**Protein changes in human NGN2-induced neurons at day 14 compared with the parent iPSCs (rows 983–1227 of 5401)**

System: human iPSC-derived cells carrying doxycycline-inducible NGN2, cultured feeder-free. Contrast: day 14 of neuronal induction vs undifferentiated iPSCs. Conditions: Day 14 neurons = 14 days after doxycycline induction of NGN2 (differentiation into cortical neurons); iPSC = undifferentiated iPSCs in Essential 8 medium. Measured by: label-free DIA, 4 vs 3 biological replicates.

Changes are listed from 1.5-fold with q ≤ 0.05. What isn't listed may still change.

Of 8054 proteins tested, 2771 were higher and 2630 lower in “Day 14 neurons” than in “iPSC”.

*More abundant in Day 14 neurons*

| gene | protein id | protein | factor | q |
| --- | --- | --- | --- | --- |
| AMPH | P49418 | Amphiphysin | 7.9× | 3e-10 |
| CYB5R1 | Q9UHQ9 | NADH-cytochrome b5 reductase 1 | 7.9× | 3e-11 |
| OPTN | Q96CV9 | Optineurin | 7.8× | 3e-08 |
| CD63 | P08962 | CD63 antigen | 7.8× | 2e-08 |
| CACNA2D1 | P54289 | Voltage-dependent calcium channel subunit alpha-2/delta-1 | 7.8× | 5e-11 |
| MTMR7 | Q9Y216 | Phosphatidylinositol-3-phosphate phosphatase MTMR7 | 7.8× | 6e-08 |
| ATP1A3 | P13637 | Sodium/potassium-transporting ATPase subunit alpha-3 | 7.8× | 2e-06 |
| ADCY9 | O60503 | Adenylate cyclase type 9 | 7.8× | 2e-08 |
| CERS1 | P27544 | Ceramide synthase 1 | 7.8× | 6e-07 |
| HTRA1 | Q92743 | Serine protease HTRA1 | 7.7× | 3e-07 |
| ZNF316 | A6NFI3 | Zinc finger protein 316 | 7.7× | 8e-08 |
| NCS1 | P62166 | Neuronal calcium sensor 1 | 7.6× | 3e-09 |
| ATP1B2 | P14415 | Sodium/potassium-transporting ATPase subunit beta-2 | 7.6× | 6e-10 |
| TMEM9B | Q9NQ34 | Transmembrane protein 9B | 7.6× | 5e-10 |
| EFR3B | Q9Y2G0 | Protein EFR3 homolog B | 7.6× | 4e-10 |
| SIAE | Q9HAT2 | Sialate O-acetylesterase | 7.6× | 2e-09 |
| SRCIN1 | Q9C0H9 | SRC kinase signaling inhibitor 1 | 7.5× | 1e-09 |
| EIF4E3 | Q8N5X7 | Eukaryotic translation initiation factor 4E type 3 | 7.5× | 2e-08 |
| SV2A | Q7L0J3 | Synaptic vesicle glycoprotein 2A | 7.5× | 2e-10 |
| HP1BP3 | Q5SSJ5 | Heterochromatin protein 1-binding protein 3 | 7.5× | 2e-10 |
| ACVR2A | P27037 | Activin receptor type-2A | 7.4× | 7e-09 |
| SYNGR1 | O43759 | Synaptogyrin-1 | 7.4× | 1e-10 |
| FLNC | Q14315 | Filamin-C | 7.4× | 5e-11 |
| PHC2 | Q8IXK0 | Polyhomeotic-like protein 2 | 7.4× | 9e-09 |
| RBKS | Q9H477 | Ribokinase | 7.3× | 6e-07 |
| PCYOX1L | Q8NBM8 | Prenylcysteine oxidase 1-like | 7.3× | 4e-10 |
| SCRN3 | Q0VDG4 | Secernin-3 | 7.3× | 3e-08 |
| ITFG1 | Q8TB96 | T-cell immunomodulatory protein | 7.3× | 8e-10 |
| COX7A2 | P14406 | Cytochrome c oxidase subunit 7A2, mitochondrial | 7.3× | 1e-05 |
| AKT3 | Q9Y243 | RAC-gamma serine/threonine-protein kinase | 7.3× | 1e-09 |
| PRR36 | Q9H6K5 | Proline-rich protein 36 | 7.3× | 2e-08 |
| FAM200C | Q8IZ13 | Protein FAM200C | 7.2× | 4e-06 |
| CAMKK2 | Q96RR4 | Calcium/calmodulin-dependent protein kinase kinase 2 | 7.2× | 1e-08 |
| TCP11L1 | Q9NUJ3 | T-complex protein 11-like protein 1 | 7.2× | 1e-09 |
| C1orf174 | Q8IYL3 | UPF0688 protein C1orf174 | 7.2× | 0.01 |
| GDAP1 | Q8TB36 | Ganglioside-induced differentiation-associated protein 1 | 7.2× | 3e-11 |
| ZC2HC1A | Q96GY0 | Zinc finger C2HC domain-containing protein 1A | 7.2× | 9e-09 |
| MBLAC2 | Q68D91 | Acyl-coenzyme A thioesterase MBLAC2 | 7.2× | 1e-10 |
| NEO1 | Q92859 | Neogenin | 7.2× | 2e-10 |
| CD200 | P41217 | OX-2 membrane glycoprotein | 7.1× | 4e-08 |
| WASF3 | Q9UPY6 | Actin-binding protein WASF3 | 7.1× | 6e-09 |
| MAP1LC3B2/MAP1LC3B | A6NCE7 | Microtubule-associated protein 1 light chain 3 beta 2 | 7.1× | 3e-09 |
| STXBP5 | Q5T5C0 | Syntaxin-binding protein 5 | 7.1× | 5e-07 |
| HDAC8 | Q9BY41 | Histone deacetylase 8 | 7× | 4e-08 |
| FSD1 | Q9BTV5 | Fibronectin type III and SPRY domain-containing protein 1 | 7× | 5e-10 |
| RAP2A | P10114 | Ras-related protein Rap-2a | 7× | 2e-05 |
| FGFBP3 | Q8TAT2 | Fibroblast growth factor-binding protein 3 | 7× | 1e-09 |
| FAM171A2 | A8MVW0 | Protein FAM171A2 | 7× | 2e-10 |
| SNX4 | O95219 | Sorting nexin-4 | 7× | 6e-11 |
| SCRN1 | Q12765 | Secernin-1 | 7× | 3e-10 |
| DKK3 | Q9UBP4 | Dickkopf-related protein 3 | 7× | 2e-09 |
| HSPA4L | O95757 | Heat shock 70 kDa protein 4L | 7× | 3e-10 |
| GNAI1 | P63096 | Guanine nucleotide-binding protein G(i) subunit alpha-1 | 7× | 4e-11 |
| FUCA1 | P04066 | Tissue alpha-L-fucosidase | 7× | 3e-10 |
| SPTBN2 | O15020 | Spectrin beta chain, non-erythrocytic 2 | 7× | 3e-11 |
| NCOA7 | Q8NI08 | Nuclear receptor coactivator 7 | 6.9× | 9e-07 |
| LRCH2 | Q5VUJ6 | Leucine-rich repeat and calponin homology domain-containing protein 2 | 6.9× | 3e-10 |
| GATM | P50440 | Glycine amidinotransferase, mitochondrial | 6.9× | 1e-09 |
| SLC22A17 | Q8WUG5 | Solute carrier family 22 member 17 | 6.9× | 2e-09 |
| GRIA4 | P48058 | Glutamate receptor 4 | 6.9× | 1e-09 |
| CAMKV | Q8NCB2 | CaM kinase-like vesicle-associated protein | 6.9× | 1e-10 |
| NNT | Q13423 | NAD(P) transhydrogenase, mitochondrial | 6.9× | 3e-11 |

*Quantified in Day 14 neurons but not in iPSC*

| gene | accession | protein | replicates detected |
| --- | --- | --- | --- |
| GRM7 | Q14831 | Metabotropic glutamate receptor 7 | 4/4 |
| KCNMA1 | Q12791 | Calcium-activated potassium channel subunit alpha-1 | 4/4 |
| TTC9B | Q8N6N2 | Tetratricopeptide repeat protein 9B | 4/4 |
| STOML1 | Q9UBI4 | Stomatin-like protein 1 | 4/4 |
| PHACTR1 | Q9C0D0 | Phosphatase and actin regulator 1 | 4/4 |
| FMN2 | Q9NZ56 | Formin-2 | 4/4 |
| ABLIM2 | Q6H8Q1 | Actin-binding LIM protein 2 | 4/4 |
| SIRT2 | Q8IXJ6 | NAD-dependent protein deacetylase sirtuin-2 | 4/4 |
| SCN9A | Q15858 | Sodium channel protein type 9 subunit alpha | 4/4 |
| SNPH | O15079 | Syntaphilin | 4/4 |
| SLITRK1 | Q96PX8 | SLIT and NTRK-like protein 1 | 4/4 |
| KLHDC8A | Q8IYD2 | Kelch domain-containing protein 8A | 4/4 |
| THBS4 | P35443 | Thrombospondin-4 | 4/4 |
| FAM167A | Q96KS9 | Protein FAM167A | 4/4 |
| PRICKLE2 | Q7Z3G6 | Prickle-like protein 2 | 4/4 |
| METRNL | Q641Q3 | Meteorin-like protein | 4/4 |
| HYCC2 | Q8IXS8 | Hyccin 2 | 4/4 |
| PCDH17 | O14917 | Protocadherin-17 | 4/4 |
| CHAT | P28329 | Choline O-acetyltransferase | 4/4 |
| GREB1L | Q9C091 | GREB1-like protein | 4/4 |
| SEMA3D | O95025 | Semaphorin-3D | 4/4 |
| TRIM67 | Q6ZTA4 | Tripartite motif-containing protein 67 | 4/4 |
| NDNF | Q8TB73 | Protein NDNF | 4/4 |
| PURG | Q9UJV8 | Purine-rich element-binding protein gamma | 4/4 |
| LGALS8 | O00214 | Galectin-8 | 4/4 |
| SPOCK2 | Q92563 | Testican-2 | 4/4 |
| LHX1/LHX5 | P48742 | LIM/homeobox protein Lhx1 | 4/4 |
| GBA3 | Q9H227 | Cytosolic beta-glucosidase | 4/4 |
| ADAMTS5 | Q9UNA0 | A disintegrin and metalloproteinase with thrombospondin motifs 5 | 4/4 |
| FBXO41 | Q8TF61 | F-box only protein 41 | 4/4 |
| RAPGEF4 | Q8WZA2 | Rap guanine nucleotide exchange factor 4 | 4/4 |
| GABBR2 | O75899 | Gamma-aminobutyric acid type B receptor subunit 2 | 4/4 |
| ZFTA | C9JLR9 | Zinc finger translocation-associated protein | 4/4 |
| IDUA | P35475 | Alpha-L-iduronidase | 4/4 |
| SEMA5A | Q13591 | Semaphorin-5A | 4/4 |
| SYNGAP1 | Q96PV0 | Ras/Rap GTPase-activating protein SynGAP | 4/4 |
| MEIS1 | O00470 | Homeobox protein Meis1 | 4/4 |
| ESPN | B1AK53 | Espin | 4/4 |
| PCMTD1 | Q96MG8 | Protein-L-isoaspartate O-methyltransferase domain-containing protein 1 | 4/4 |
| ONECUT2 | O95948 | One cut domain family member 2 | 4/4 |
| PDE2A | O00408 | cGMP-dependent 3',5'-cyclic phosphodiesterase | 4/4 |
| LYST | Q99698 | Lysosomal-trafficking regulator | 4/4 |
| ATRNL1 | Q5VV63 | Attractin-like protein 1 | 4/4 |
| FRMD3 | A2A2Y4 | FERM domain-containing protein 3 | 4/4 |
| ROBO3 | Q96MS0 | Roundabout homolog 3 | 4/4 |
| SLC44A5 | Q8NCS7 | Choline transporter-like protein 5 | 4/4 |
| TRIM9 | Q9C026 | E3 ubiquitin-protein ligase TRIM9 | 4/4 |
| SLC8A2 | Q9UPR5 | Sodium/calcium exchanger 2 | 4/4 |
| SRPX | P78539 | Sushi repeat-containing protein SRPX | 4/4 |
| CYP2U1 | Q7Z449 | Cytochrome P450 2U1 | 4/4 |
| GAB2 | Q9UQC2 | GRB2-associated-binding protein 2 | 4/4 |
| CAB39L | Q9H9S4 | Calcium-binding protein 39-like | 4/4 |
| GNAT3 | A8MTJ3 | Guanine nucleotide-binding protein G(t) subunit alpha-3 | 4/4 |
| ELAPOR1 | Q6UXG2 | Endosome/lysosome-associated apoptosis and autophagy regulator 1 | 4/4 |
| ABCD2 | Q9UBJ2 | ATP-binding cassette sub-family D member 2 | 4/4 |
| CXCR4 | P61073 | C-X-C chemokine receptor type 4 | 4/4 |
| NRP1 | O14786 | Neuropilin-1 | 4/4 |
| APLP1 | P51693 | Amyloid beta precursor like protein 1 | 4/4 |
| CPNE7 | Q9UBL6 | Copine-7 | 4/4 |
| KCNT2 | Q6UVM3 | Potassium channel subfamily T member 2 | 4/4 |
| NYAP1 | Q6ZVC0 | Neuronal tyrosine-phosphorylated phosphoinositide-3-kinase adapter 1 | 4/4 |

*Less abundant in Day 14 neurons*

| symbol | accession | protein name | factor | q |
| --- | --- | --- | --- | --- |
| CUSTOS | Q96C57 | Protein CUSTOS | 5.1× | 5e-08 |
| LIG1 | P18858 | DNA ligase 1 | 5.1× | 3e-10 |
| TJP1 | Q07157 | Tight junction protein 1 | 5.1× | 2e-10 |
| UBAP2 | Q5T6F2 | Ubiquitin-associated protein 2 | 5.1× | 1e-08 |
| CDC123 | O75794 | Translation initiation factor eIF2 assembly protein | 5.1× | 0.0001 |
| CMBL | Q96DG6 | Carboxymethylenebutenolidase homolog | 5.1× | 4e-08 |
| EPPK1 | P58107 | Epiplakin | 5.1× | 9e-07 |
| VRK2 | Q86Y07 | Serine/threonine-protein kinase VRK2 | 5.1× | 4e-08 |
| SINHCAF | Q9NP50 | SIN3-HDAC complex-associated factor | 5.1× | 3e-09 |
| POLE | Q07864 | DNA polymerase epsilon catalytic subunit A | 5× | 1e-07 |
| BNC2 | Q6ZN30 | Zinc finger protein basonuclin-2 | 5× | 6e-06 |
| PCM1 | Q15154 | Pericentriolar material 1 protein | 5× | 3e-10 |
| JADE1 | Q6IE81 | Protein Jade-1 | 5× | 2e-06 |
| FKBP11 | Q9NYL4 | Peptidyl-prolyl cis-trans isomerase FKBP11 | 4.9× | 2e-09 |
| SYNGR2 | O43760 | Synaptogyrin-2 | 4.9× | 7e-08 |
| CTNNAL1 | Q9UBT7 | Alpha-catulin | 4.9× | 3e-06 |
| KRT8 | P05787 | Keratin, type II cytoskeletal 8 | 4.9× | 1e-10 |
| LARP4 | Q71RC2 | La-related protein 4 | 4.9× | 6e-09 |
| NUS1 | Q96E22 | Dehydrodolichyl diphosphate synthase complex subunit NUS1 | 4.9× | 3e-09 |
| CKAP2 | Q8WWK9 | Cytoskeleton-associated protein 2 | 4.9× | 9e-09 |
| RAB43 | Q86YS6 | Ras-related protein Rab-43 | 4.8× | 7e-09 |
| SAAL1 | Q96ER3 | Protein SAAL1 | 4.8× | 1e-08 |
| BAG2 | O95816 | BAG family molecular chaperone regulator 2 | 4.8× | 2e-08 |
| ZIC2 | O95409 | Zinc finger protein ZIC 2 | 4.8× | 6e-08 |
| KLHL7 | Q8IXQ5 | Kelch-like protein 7 | 4.8× | 3e-08 |
| SLX9 | Q9NSI2 | Ribosome biogenesis protein SLX9 homolog | 4.8× | 6e-10 |
| C1GALT1C1 | Q96EU7 | C1GALT1-specific chaperone 1 | 4.8× | 4e-07 |
| SEPHS1 | P49903 | Selenide, water dikinase 1 | 4.8× | 8e-09 |
| LLPH | Q9BRT6 | Protein LLP homolog | 4.8× | 2e-07 |
| SERBP1 | Q8NC51 | SERPINE1 mRNA-binding protein 1 | 4.7× | 1e-09 |
| SCD | O00767 | Stearoyl-CoA desaturase | 4.7× | 3e-08 |
| FAM124A | Q86V42 | Protein FAM124A | 4.7× | 2e-07 |
| FAR1 | Q8WVX9 | Fatty acyl-CoA reductase 1 | 4.7× | 9e-09 |
| PRKAR1B | P31321 | cAMP-dependent protein kinase type I-beta regulatory subunit | 4.7× | 2e-07 |
| FANCI | Q9NVI1 | Fanconi anemia group I protein | 4.7× | 2e-09 |
| HVCN1 | Q96D96 | Voltage-gated hydrogen channel 1 | 4.7× | 5e-08 |
| PRIM1 | P49642 | DNA primase small subunit | 4.7× | 4e-10 |
| ITPR3 | Q14573 | Inositol 1,4,5-trisphosphate-gated calcium channel ITPR3 | 4.7× | 4e-09 |
| ZC3HAV1 | Q7Z2W4 | Zinc finger CCCH-type antiviral protein 1 | 4.7× | 2e-10 |
| LRP10 | Q7Z4F1 | Low-density lipoprotein receptor-related protein 10 | 4.7× | 7e-06 |
| FHL3 | Q13643 | Four and a half LIM domains protein 3 | 4.7× | 9e-09 |
| ZC3H15 | Q8WU90 | Zinc finger CCCH domain-containing protein 15 | 4.7× | 5e-10 |
| DESI2 | Q9BSY9 | Deubiquitinase DESI2 | 4.7× | 8e-07 |
| IMPA2 | O14732 | Inositol monophosphatase 2 | 4.7× | 1e-08 |
| OFD1 | O75665 | Centriole and centriolar satellite protein OFD1 | 4.7× | 4e-05 |
| FSTL1 | Q12841 | Follistatin-related protein 1 | 4.7× | 2e-08 |
| SRFBP1 | Q8NEF9 | Serum response factor-binding protein 1 | 4.6× | 2e-08 |
| RIOK2 | Q9BVS4 | Serine/threonine-protein kinase RIO2 | 4.6× | 4e-08 |
| ERCC6L | Q2NKX8 | DNA excision repair protein ERCC-6-like | 4.6× | 3e-09 |
| SREBF1 | P36956 | Sterol regulatory element-binding protein 1 | 4.6× | 0.0004 |
| ANKRD10 | Q9NXR5 | Ankyrin repeat domain-containing protein 10 | 4.6× | 3e-07 |
| AHNAK | Q09666 | Neuroblast differentiation-associated protein AHNAK | 4.6× | 6e-08 |
| UTP14A | Q9BVJ6 | U3 small nucleolar RNA-associated protein 14 homolog A | 4.6× | 3e-10 |
| BST2 | Q10589 | Bone marrow stromal antigen 2 | 4.6× | 4e-08 |
| PLIN3 | O60664 | Perilipin-3 | 4.6× | 8e-10 |
| PRIM2 | P49643 | DNA primase large subunit | 4.6× | 4e-08 |
| MCM6 | Q14566 | DNA replication licensing factor MCM6 | 4.6× | 5e-10 |
| B2M | P61769 | Beta-2-microglobulin | 4.6× | 1e-07 |
| TYMS | P04818 | Thymidylate synthase | 4.6× | 4e-05 |
| NOP2 | P46087 | 28S rRNA (cytosine(4447)-C(5))-methyltransferase | 4.5× | 1e-10 |
| SURF6 | O75683 | Surfeit locus protein 6 | 4.5× | 8e-09 |

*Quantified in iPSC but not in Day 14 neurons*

| gene | accession | description | replicates detected |
| --- | --- | --- | --- |
| GBX2 | P52951 | Homeobox protein GBX-2 | 3/3 |
| ADAMTS1 | Q9UHI8 | A disintegrin and metalloproteinase with thrombospondin motifs 1 | 3/3 |
| ARHGEF4 | Q9NR80 | Rho guanine nucleotide exchange factor 4 | 3/3 |
| MATN2 | O00339 | Matrilin-2 | 3/3 |
| HJURP | Q8NCD3 | Holliday junction recognition protein | 3/3 |
| PGGHG | Q32M88 | Protein-glucosylgalactosylhydroxylysine glucosidase | 3/3 |
| ZCRB1 | Q8TBF4 | Zinc finger CCHC-type and RNA-binding motif-containing protein 1 | 3/3 |
| TMT1B | Q6UX53 | Thiol S-methyltransferase TMT1B | 3/3 |
| FZD5 | Q13467 | Frizzled-5 | 3/3 |
| CCDC85B | Q15834 | Coiled-coil domain-containing protein 85B | 3/3 |
| CSPG4 | Q6UVK1 | Chondroitin sulfate proteoglycan 4 | 3/3 |
| CDCA3 | Q99618 | Cell division cycle-associated protein 3 | 3/3 |
| BRIP1 | Q9BX63 | Fanconi anemia group J protein | 3/3 |
| ETV3 | P41162 | ETS translocation variant 3 | 3/3 |
| COL1A2 | P08123 | Collagen alpha-2(I) chain | 3/3 |
| SNAPC1 | Q16533 | snRNA-activating protein complex subunit 1 | 3/3 |
| ARL13B | Q3SXY8 | ADP-ribosylation factor-like protein 13B | 3/3 |
| DEF6 | Q9H4E7 | Differentially expressed in FDCP 6 homolog | 3/3 |
| KIF18A | Q8NI77 | Kinesin-like protein KIF18A | 3/3 |
| SH2D4A | Q9H788 | SH2 domain-containing protein 4A | 3/3 |
| PACSIN1 | Q9BY11 | Protein kinase C and casein kinase substrate in neurons protein 1 | 3/3 |
| KBTBD8 | Q8NFY9 | Kelch repeat and BTB domain-containing protein 8 | 3/3 |
| RCN3 | Q96D15 | Reticulocalbin-3 | 3/3 |
| IL17RA | Q96F46 | Interleukin-17 receptor A | 3/3 |
| RIPK4 | P57078 | Receptor-interacting serine/threonine-protein kinase 4 | 3/3 |
| USP44 | Q9H0E7 | Ubiquitin carboxyl-terminal hydrolase 44 | 3/3 |
| RECQL4 | O94761 | ATP-dependent DNA helicase Q4 | 3/3 |
| RTKN2 | Q8IZC4 | Rhotekin-2 | 3/3 |
| CASP8 | Q14790 | Caspase-8 | 3/3 |
| RAD51C | O43502 | DNA repair protein RAD51 homolog 3 | 3/3 |
| TEAD2 | Q15562 | Transcriptional enhancer factor TEF-4 | 3/3 |
| HERC5 | Q9UII4 | E3 ISG15--protein ligase HERC5 | 3/3 |
| EXO1 | Q9UQ84 | Exonuclease 1 | 3/3 |
| COL4A1 | P02462 | Collagen alpha-1(IV) chain | 3/3 |
| THEMIS2 | Q5TEJ8 | Protein THEMIS2 | 3/3 |
| IPMK | Q8NFU5 | Inositol polyphosphate multikinase | 3/3 |
| PPP1R1B | Q9UD71 | Protein phosphatase 1 regulatory subunit 1B | 3/3 |
| RHBDF2 | Q6PJF5 | Inactive rhomboid protein 2 | 3/3 |
| FANCA | O15360 | Fanconi anemia group A protein | 3/3 |
| DAB2 | P98082 | Disabled homolog 2 | 3/3 |
| MED10 | Q9BTT4 | Mediator of RNA polymerase II transcription subunit 10 | 3/3 |
| TAF11 | Q15544 | Transcription initiation factor TFIID subunit 11 | 3/3 |
| USP37 | Q86T82 | Ubiquitin carboxyl-terminal hydrolase 37 | 3/3 |
| HROB | Q8N3J3 | Homologous recombination OB-fold protein | 3/3 |
| CCDC138 | Q96M89 | Coiled-coil domain-containing protein 138 | 3/3 |
| TEC | P42680 | Tyrosine-protein kinase Tec | 3/3 |
| EFCAB14 | O75071 | EF-hand calcium-binding domain-containing protein 14 | 3/3 |
| FAM111A | Q96PZ2 | Serine protease FAM111A | 3/3 |
| NPAT | Q14207 | Protein NPAT | 3/3 |
| RNF4 | P78317 | E3 ubiquitin-protein ligase RNF4 | 3/3 |
| GALNT3 | Q14435 | Polypeptide N-acetylgalactosaminyltransferase 3 | 3/3 |
| TTC7A | Q9ULT0 | Tetratricopeptide repeat protein 7A | 3/3 |
| GALNT10 | Q86SR1 | Polypeptide N-acetylgalactosaminyltransferase 10 | 3/3 |
| MMACHC | Q9Y4U1 | Cyanocobalamin reductase / alkylcobalamin dealkylase | 3/3 |
| VGLL4 | Q14135 | Transcription cofactor vestigial-like protein 4 | 3/3 |
| PALB2 | Q86YC2 | Partner and localizer of BRCA2 | 3/3 |
| TICRR | Q7Z2Z1 | Treslin | 3/3 |
| PLEKHA2 | Q9HB19 | Pleckstrin homology domain-containing family A member 2 | 3/3 |
| GPATCH2 | Q9NW75 | G patch domain-containing protein 2 | 3/3 |
| TAP2 | Q03519 | Antigen peptide transporter 2 | 3/3 |
| RAD54B | Q9Y620 | DNA repair and recombination protein RAD54B | 3/3 |